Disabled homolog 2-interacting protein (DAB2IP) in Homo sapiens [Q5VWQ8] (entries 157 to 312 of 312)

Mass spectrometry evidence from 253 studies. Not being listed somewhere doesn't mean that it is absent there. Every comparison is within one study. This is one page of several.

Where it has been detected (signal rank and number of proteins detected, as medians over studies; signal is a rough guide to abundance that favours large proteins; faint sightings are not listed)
• KYSE-270 cells: #5400 of 8300 (1 study)
• HUVEC: #5700 of 8900 (2 studies, 5600 to 5800)
• HCT116 cells: #5600 of 8800 (4 studies, 3600 to 6100)
• SNU-C5 cells (Homo sapiens with Escherichia coli): #5800 of 9100 (1 study)
• head and neck squamous cell carcinoma tumor: #5800 of 9200 (1 study)
• SEM cells: #5500 of 8100 (1 study)
• NCI-H1975 cells: #5400 of 7900 (1 study)
• SNU-C5 cells: #5400 of 8000 (1 study)
• endothelial colony forming cells: #5600 of 8300 (1 study)
• aortic endothelial cells: #5800 of 8600 (1 study)
• HEK293 Flp-In cells: #5800 of 8400 (1 study)
• cardiac endothelial cells: #5800 of 8400 (1 study)
• lung endothelial cells: #5800 of 8500 (1 study)
• blood outgrowth endothelial cells: #5800 of 8300 (1 study)
• kidney endothelial cells: #5900 of 8500 (1 study)
• brain endothelial cells: #5900 of 8500 (1 study)
• colorectal tumor: #6400 of 10000 (1 study)
• Merkel cell carcinoma xenograft tumor (Homo sapiens with Mus musculus): #6900 of 11000 (1 study)

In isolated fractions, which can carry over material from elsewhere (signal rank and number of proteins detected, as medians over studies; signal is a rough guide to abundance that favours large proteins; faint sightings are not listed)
• caudate nucleus, extracellular vesicles: #110 of 840 (1 study)
• SH-SY5Y cells, cell surface: #230 of 2300 (1 study)
• angular gyrus, sarkosyl-insoluble fraction: #1200 of 7500 (1 study)
• fibroblasts, organelles (Homo sapiens with Murine respirovirus): #1500 of 6700 (1 study)
• fibroblasts, organelles: #1600 of 6700 (1 study)
• fibroblasts, nucleus: #1800 of 6600 (1 study)
• fibroblasts, cytosol: #1800 of 6100 (1 study)
• fibroblasts, cytosol (Homo sapiens with Murine respirovirus): #1800 of 5900 (1 study)
• fibroblasts, nucleus (Homo sapiens with Murine respirovirus): #1900 of 6600 (1 study)

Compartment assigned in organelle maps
• nucleus (UniProt gives cytoplasm and cell membrane): U2OS cells
• plasma membrane: iNeurons

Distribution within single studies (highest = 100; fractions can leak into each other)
• thyroid cancer cells 100, upper aerodigestive tract cancer cell lines 83, pleura cancer cell lines 73, ovary cancer cell lines 71, down to haematopoietic and lymphoid cancer cell lines 27
• HCC1187 cells 100, SK-BR-3 cells 68, HCC70 cells 61, HCC1954 cells 59, down to LCC2 cells 31
• T47D cells 100, CAL-51 cells 45, MDA-MB-157 cells 45, HCC38 cells 39, down to BT-20 cells 29
• HCC2157 cells 100, HCC1937 cells 90, BT-549 cells 81, HCC1599 cells 65, down to MDA-MB-453 cells 49
• SK-MEL-1 cells 100, SH-4 cells 61, G-361 cells 30, SK-MEL-3 cells 19, down to RPMI-7951 cells 11
• HPB-ALL cells 100, P12-ICHIKAWA cells 71, SUP-B15 cells 69, MOLT-4 cells 67, down to PEER cells 9
• CAL-33 cells 100, Jurkat cells 19, SK-N-AS cells 14, HEK293T cells 13
• HepG2 cells 100, HEK293 cells 11, U2OS cells 9, MCF7 cells 7, down to GAMG cells 3

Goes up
• osteogenic induction for 14 days vs growth medium (day 0), control shRNA cells, in human ASC/TERT1 adipose-derived mesenchymal stem cells carrying a control shRNA vector: 4.3x (n=3)
• SARS-CoV-2 infection (24 h) vs mock, in human Calu-3 cells: 1.4x (n=3)
• ancestral SARS-CoV-2 (3 days) vs UV-inactivated ancestral virus, in human Calu-3 lung adenocarcinoma cells: 1.3x (n=3)
• cortical organoids (IDMA medium) vs undifferentiated iPSCs, in 10-week cortical organoids differentiated from human induced pluripotent stem cells vs human induced pluripotent stem cells (UCLiOO017-A-1 line): 2.1x (n=3)
• 14 days of differentiation (PBS) vs undifferentiated, in human neural stem cells differentiated in culture for 14 days vs human neural stem cells in culture: 1.9x (n=3)
• gefitinib-resistant HCC827/GR vs parental HCC827, in human HCC827 lung adenocarcinoma cells: 2.1x (n=3)
• 9 days of differentiation vs undifferentiated iPSCs, in human iPSC-derived NGN2-induced glial-free excitatory neurons (igNeurons) differentiated from iPSCs: 2.6x (n=3)
• day 15 vs day 9 of differentiation, in human iPSC-derived NGN2-induced glial-free excitatory neurons (igNeurons) differentiated from iPSCs: 1.7x (n=3)
• day 40 neurons vs undifferentiated iPSCs, in human iPSC-derived NGN2-induced glial-free excitatory neurons (igNeurons) differentiated from iPSCs: 4.8x (n=3)
• day 7 of neuronal induction vs undifferentiated iPSCs, in human iPSC-derived cells carrying doxycycline-inducible NGN2, cultured feeder-free: 1.6x (n=3)
• day 14 of neuronal induction vs undifferentiated iPSCs, in human iPSC-derived cells carrying doxycycline-inducible NGN2, cultured feeder-free: 1.9x (n=3)
• day 17 of differentiation vs day 0, in human induced pluripotent stem cells differentiated into keratinocytes in culture: 1.7x (n=5)
• day 14 of neuronal differentiation vs undifferentiated iPSCs, in human KOLF2.1J iPSCs differentiated into neurons in culture: 1.9x (n=5)
• day 21 of neuronal differentiation vs undifferentiated iPSCs, in human KOLF2.1J iPSCs differentiated into neurons in culture: 2.4x (n=5)
• day 28 of neuronal differentiation vs undifferentiated iPSCs, in human KOLF2.1J iPSCs differentiated into neurons in culture: 2.5x (n=5)
• day 3 vs day 0 of doxycycline-induced NGN3 differentiation, in human NGN3-inducible iPSC-derived neurons (NGN3m line) differentiated in culture: 1.6x (n=3)
• differentiation day 2 (48 h) vs proliferating myoblasts (day -1), in immortalized human KM155C25 skeletal muscle satellite cells: 1.5x (n=3)
• differentiation day 3 (72 h) vs proliferating myoblasts (day -1), in immortalized human KM155C25 skeletal muscle satellite cells: 1.8x (n=3)
• differentiation day 4 (96 h) vs proliferating myoblasts (day -1), in immortalized human KM155C25 skeletal muscle satellite cells: 1.9x (n=3)
• MALAT1 knockdown vs negative control, in human LM3 hepatocellular carcinoma cells: quantified only in MALAT1 knockdown (n=3)
• palbociclib (7 days) vs DMSO, in serum-containing medium, in human MDA-MB-231 breast cancer cells: 1.6x (n=2)
• DOT1L inhibitor plus EZH2 inhibitor vs DMSO, in human OCI-Ly8 diffuse large B cell lymphoma cells: quantified only in Combination (n=4)
• day 3 vs day 0 of neuronal induction, 2D culture, in human ReNcell neural stem cells differentiated into neurons: 1.4x (n=2)
• day 8 vs day 0 of neuronal induction, 2D culture, in human ReNcell neural stem cells differentiated into neurons: 1.4x (n=2)
• day 3 vs day 0 of neuronal induction, 3D culture, in human ReNcell neural stem cells differentiated into neurons: 1.5x (n=2)
• day 8 vs day 0 of neuronal induction, 3D culture, in human ReNcell neural stem cells differentiated into neurons: 1.4x (n=2)
• day 18 vs day 0 of neuronal induction, 3D culture, in human ReNcell neural stem cells differentiated into neurons: 1.4x (n=2)
• retinoic acid then retinoic acid plus TPA in 10% FBS for 6 days vs undifferentiated, in human SH-SY5Y neuroblastoma cells: 2.4x (n=3)
• retinoic acid then retinoic acid plus TPA in 3% FBS for 6 days vs undifferentiated, in human SH-SY5Y neuroblastoma cells: 1.9x (n=3)
• DOT1L inhibitor plus EZH2 inhibitor vs DMSO, in human SU-DHL-6 diffuse large B cell lymphoma cells: quantified only in Combination (n=4)
• hypoxia vs normoxia, both at pH 6.4, in human SW1222 colorectal cancer cells: 1.8x (n=3)
• acidic pH 6.4 vs pH 7.4, both in hypoxia, in human SW1222 colorectal cancer cells: 1.7x (n=3)
• SW620 vs SW480 cells, in human SW620 colorectal adenocarcinoma cells vs human SW480 colorectal adenocarcinoma cells: 1.4x (n=3)
• laminar shear stress vs static, in human umbilical vein endothelial cells (HUVEC) cultured under flow or static conditions: 1.9x (n=4)
• laminar vs oscillatory shear stress, in human umbilical vein endothelial cells (HUVEC) cultured under flow or static conditions: 1.6x (n=4)

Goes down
• 22Rv1 prostate cancer cells vs benign RWPE-1 cells, both in MEM, in human 22Rv1 prostate cancer cells vs human RWPE-1 benign prostate epithelial cells: 2.9x (n=3)
• DZNep vs vehicle, SARS-CoV-2 infected, in primary normal human bronchial epithelial cells (NHBE) grown in culture: 1.5x (n=6)
• rosiglitazone vs solvent control, in adipocytes differentiated in culture from stromal vascular fraction cells of human subcutaneous adipose tissue: 1.5x (n=7)
• PLD3 knockout vs wild type, in human HMC3 microglia cells: 1.9x (n=3)
• iPSC 201B7 vs parental dermal fibroblasts, in human induced pluripotent stem cells 201B7 vs human dermal fibroblasts HDF1388 in culture: 1.6x (n=3)
• lung tumor vs normal tumor-adjacent tissue, in lung tissue of non-small cell lung cancer patients: 1.6x (n=25)
• Melbourne Medium vs conventional DMEM, both in 2D culture, in human MDA-MB-231 breast cancer cells: 2.1x (n=4)
• JPH203 vs untreated, in human MIA PaCa-2 pancreatic cancer cells: 1.5x (n=3)
• IFN-γ (48 h) vs no IFN-γ, both with negative control siRNA, in human NCI-H1944 lung adenocarcinoma cells: 1.3x (n=3)
• compound T (48 h) vs DMSO, in human NCI-H660 cells: 1.6x (n=3)
• doxycycline-induced CDS2 knockout vs DMSO vehicle, in human OMM2.5 uveal melanoma cells expressing Cas9 with a doxycycline-inducible CDS2 sgRNA: 1.3x (n=3)
• PRLX-93936 (500 nM, 10 h) vs DMSO, in human PANC-1 pancreatic cancer cells: 1.7x (n=3)
• PC3 prostate cancer cells vs benign RWPE-1 cells, both in MEM, in human PC3 prostate cancer cells vs human RWPE-1 benign prostate epithelial cells: 3.8x (n=3)
• KSFM vs MEM culture medium in RWPE-1 cells, in human RWPE-1 benign prostate epithelial cells: 2x (n=3)
• 10 µM TBBPA vs DMSO (8 days), in in vitro differentiated human SGBS adipocytes: 2.4x (n=4)
• 10 µM TCBPA vs DMSO (8 days), in in vitro differentiated human SGBS adipocytes: 1.8x (n=4)
• differentiation for 10 days vs undifferentiated, wild type, in human SH-SY5Y neuroblastoma cells: 3.6x (n=3)
• 2 days after wounding vs 1 day after wounding, in full-thickness skin biopsies from leg wounds of healthy older adults: 2.8x (n=14)
• 7 days after wounding vs 1 day after wounding, in full-thickness skin biopsies from leg wounds of healthy older adults: 5.3x (n=14)

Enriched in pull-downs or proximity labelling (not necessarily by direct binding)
• mEGFP-SEC22B pull-down vs mEGFP alone pull-down, in GFP-Trap pull-downs from lentivirally transduced human HUVECs: 13x (n=3)

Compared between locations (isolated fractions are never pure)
• neurites vs somata, wild-type ZNF804A, in Homo sapiens iPSC-derived cortical neurons: 1.7x higher (n=5)
• RKO cells vs iPSCs, in Homo sapiens: 1.6x lower (n=3)

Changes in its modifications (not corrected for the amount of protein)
• S101 phosphorylation (Q5VWQ8): 8 days vs 0 min of differentiation, in human pluripotent stem cells differentiating into cerebral organoids: 1.5x higher (n=4)
• S1031 phosphorylation (Q5VWQ8): 10% serum (10 min) vs untreated, in human ML-1 cells: 6.2x higher (n=4)
• S1108 phosphorylation (Q5VWQ8): 10% serum (10 min) vs untreated, in human cardiac myocytes (HCM) in culture: 2.5x higher (n=4)
• S1108 phosphorylation (Q5VWQ8): 10% serum (10 min) vs untreated, in human HaCaT cells: 2.1x higher (n=4)
• S53 phosphorylation (Q5VWQ8): 4 days vs 0 min of differentiation, in human pluripotent stem cells differentiating into cerebral organoids: 1.4x higher (n=4)
• S611 phosphorylation (H0Y3A3): VEGFA (15 min) vs untreated, in human coronary artery endothelial cells in culture: 1.9x higher (n=4)
• S656 phosphorylation (H0Y3A3): DYRK1A(WT)-SFB overexpression vs parental, in human RPE-1 retinal pigment epithelial cells: 1.7x higher (n=4)
• S656 phosphorylation (H0Y3A3): kinase-dead DYRK1A(K188R)-SFB vs wild-type DYRK1A-SFB overexpression, in human RPE-1 retinal pigment epithelial cells: 1.6x lower (n=4)
• S702 phosphorylation (Q5VWQ8): MRTX1257 (24 h) vs DMSO, in human MIA PaCa-2 pancreatic cancer cells: 1.3x lower (n=4)
• S702 phosphorylation (Q5VWQ8): DYRK1B-SFB overexpression (doxycycline, 36 h) vs DYRK1B control line, in human RPE1 epithelial cells: 1.3x higher (n=2)
• S702 phosphorylation (Q5VWQ8): 2 µM rosiglitazone vs solvent control, in differentiated human SGBS adipocytes at day 12: quantified only in rosiglitazone (n=4)
• S722 phosphorylation (Q5VWQ8): MRTX1257 (72 h) vs DMSO, in human NCI-H358 lung cancer cells: 1.7x higher (n=4)
• S728 phosphorylation (Q5VWQ8): 10% serum (10 min) vs untreated, in human BT-474 cells: 2.7x higher (n=4)
• S728 phosphorylation (Q5VWQ8): 10% serum (10 min) vs untreated, in human HaCaT cells: 36x higher (n=4)
• S747 phosphorylation (Q5VWQ8): MRTX1257 (24 h) vs DMSO, in human NCI-H358 lung cancer cells: 1.4x higher (n=4)
• S747 phosphorylation (Q5VWQ8): MRTX1257 (72 h) vs DMSO, in human NCI-H358 lung cancer cells: 1.5x higher (n=4)
• S747 phosphorylation (Q5VWQ8): 2 µM rosiglitazone vs solvent control, in differentiated human SGBS adipocytes at day 12: 1.8x higher (n=4)
• S747 phosphorylation (Q5VWQ8): 10 µM L41 (72 h) vs untreated, in human U251 glioblastoma cells: 1.6x higher (n=4)
• S842 phosphorylation (Q5VWQ8): trametinib (1 µM, 2 h) vs DMSO, in human WM239a melanoma cells stably expressing BRAF V600E: 5.3x lower (n=4)
• S874 phosphorylation (Q5VWQ8): 10% serum (10 min) vs untreated, in human HepG2 cells: 10x higher (n=4)
• S887 phosphorylation (H0Y3A3): VEGFA (15 min) vs untreated, in human coronary artery endothelial cells in culture: 2.2x lower (n=4)
• S887 phosphorylation (H0Y3A3): DYRK1A(WT)-SFB overexpression vs parental, in human RPE-1 retinal pigment epithelial cells: 2.7x lower (n=4)
• S887 phosphorylation (H0Y3A3): kinase-dead DYRK1A(K188R)-SFB vs wild-type DYRK1A-SFB overexpression, in human RPE-1 retinal pigment epithelial cells: 3x higher (n=4)
• S895 phosphorylation (Q5VWQ8): 30 min anti-IgM stimulation vs unstimulated, both with DMSO solvent, in human BL-2 Burkitt lymphoma cells: 1.6x higher (n=2)
• S895 phosphorylation (Q5VWQ8): 10% serum (10 min) vs untreated, in human BT-474 cells: 8.2x lower (n=4)
• S895 phosphorylation (Q5VWQ8): 10% serum (10 min) vs untreated, in human ML-1 cells: 1.9x higher (n=4)
• S904 phosphorylation (H0Y3A3): VEGFA (15 min) vs untreated, in human coronary artery endothelial cells in culture: 3.7x higher (n=4)
• S910 phosphorylation (Q5VWQ8): USP7 inhibitor (2 h) vs untreated, in human retinal pigment epithelial cells: 1.5x higher (n=3)
• S910 phosphorylation (Q5VWQ8): USP7 inhibitor (4 h) vs untreated, in human retinal pigment epithelial cells: 1.5x higher (n=2)
• S910 phosphorylation (Q5VWQ8): okadaic acid vs untreated, in human retinal pigment epithelial cells: 1.9x higher (n=3)
• S950 phosphorylation (Q5VWQ8): 10% serum (10 min) vs untreated, in human HepG2 cells: 2.6x higher (n=4)
• S957 phosphorylation (Q5VWQ8): 10% serum (10 min) vs untreated, in human BT-474 cells: 1.9x higher (n=4)
• S957 phosphorylation (Q5VWQ8): 10% serum (10 min) vs untreated, in human ML-1 cells: 2.4x higher (n=4)
• S971 phosphorylation (Q5VWQ8): 2 µM rosiglitazone vs solvent control, in differentiated human SGBS adipocytes at day 12: 3.5x higher (n=4)
• S978 phosphorylation (Q5VWQ8): 10% serum (10 min) vs untreated, in human cardiac myocytes (HCM) in culture: 2.2x lower (n=4)
• S978 phosphorylation (Q5VWQ8): MRTX1257 (24 h) vs DMSO, in human NCI-H358 lung cancer cells: 1.3x higher (n=4)
• S978 phosphorylation (Q5VWQ8): MRTX1257 (72 h) vs DMSO, in human NCI-H358 lung cancer cells: 1.6x higher (n=4)
• S978 phosphorylation (Q5VWQ8): 10% serum (10 min) vs untreated, in human HaCaT cells: 1.5x lower (n=4)
• S978 phosphorylation (Q5VWQ8): 10% serum (10 min) vs untreated, in human HepG2 cells: 2.2x lower (n=4)
• S978 phosphorylation (Q5VWQ8): 10% serum (10 min) vs untreated, in human ML-1 cells: 1.9x lower (n=4)
• S978 phosphorylation (Q5VWQ8): 2 µM rosiglitazone vs solvent control, in differentiated human SGBS adipocytes at day 12: 4.3x higher (n=4)
• S978 phosphorylation (Q5VWQ8): differentiated adipocytes (solvent) vs preadipocytes, in differentiated human SGBS adipocytes at day 12 vs human SGBS preadipocytes: 4.4x higher (n=4)
• S978 phosphorylation (Q5VWQ8): 1 day vs 0 min of differentiation, in human pluripotent stem cells differentiating into cerebral organoids: 1.3x higher (n=4)
• S978 phosphorylation (Q5VWQ8): 4 days vs 0 min of differentiation, in human pluripotent stem cells differentiating into cerebral organoids: 1.3x higher (n=4)
• S978 phosphorylation (Q5VWQ8): additional 10% serum (10 min) vs untreated, in human SU-DHL-4 cells: 9.3x lower (n=4)
• S978 phosphorylation (Q5VWQ8): LB-100 (4 µM, 12 h) vs untreated, in human SW-480 colorectal adenocarcinoma cells: 2.1x lower (n=4)
• S978 phosphorylation (Q5VWQ8): MRTX1257 (24 h) vs DMSO, in human SW837 colorectal cancer cells: 1.5x higher (n=4)
• S992 phosphorylation (Q5VWQ8): 10% serum (10 min) vs untreated, in human cardiac myocytes (HCM) in culture: 9.2x lower (n=4)
• S992 phosphorylation (Q5VWQ8): monkeypox virus infection (24 h) vs mock, in human foreskin fibroblast HFF-1 cells: 2.3x higher (n=5)
• S992 phosphorylation (Q5VWQ8): 10% serum (10 min) vs untreated, in human ML-1 cells: 5.8x lower (n=4)
• S995 phosphorylation (Q5VWQ8): 30 min anti-IgM stimulation vs unstimulated, both with DMSO solvent, in human BL-2 Burkitt lymphoma cells: 1.6x higher (n=2)
• S995 phosphorylation (Q5VWQ8): 10% serum (10 min) vs untreated, in human BT-474 cells: 2.3x higher (n=4)
• S995 phosphorylation (Q5VWQ8): 10% serum (10 min) vs untreated, in human cardiac myocytes (HCM) in culture: 3.2x higher (n=4)
• S995 phosphorylation (Q5VWQ8): 10% serum (10 min) vs untreated, in human HaCaT cells: 2.4x higher (n=4)
• S995 phosphorylation (Q5VWQ8): monkeypox virus infection (24 h) vs mock, in human foreskin fibroblast HFF-1 cells: 2.3x higher (n=5)
• S995 phosphorylation (Q5VWQ8): 10% serum (10 min) vs untreated, in human MIA PaCa-2 cells: 1.8x higher (n=4)
• S995 phosphorylation (Q5VWQ8): 10% serum (10 min) vs untreated, in human ML-1 cells: 2.5x higher (n=4)
• S995 phosphorylation (Q5VWQ8): DYRK1B-SFB overexpression (doxycycline, 36 h) vs DYRK1B control line, in human RPE1 epithelial cells: 3x lower (n=2)
• T935 phosphorylation (Q5VWQ8): DYRK1B-SFB overexpression (doxycycline, 36 h) vs DYRK1B control line, in human RPE1 epithelial cells: 1.6x higher (n=2)
• Y833 phosphotyrosine (Q5VWQ8): ETC-159 (56 h) vs vehicle, in orthotopic xenograft tumours of human HPAF-II pancreatic cancer cells in NSG mice: quantified only in vehicle (n=5)
• Y945 phosphorylation (Q5VWQ8): 10% serum (10 min) vs untreated, in human HaCaT cells: 8.9x lower (n=4)
• Y945 phosphorylation (Q5VWQ8): 10% serum (10 min) vs untreated, in human HepG2 cells: 1.8x higher (n=4)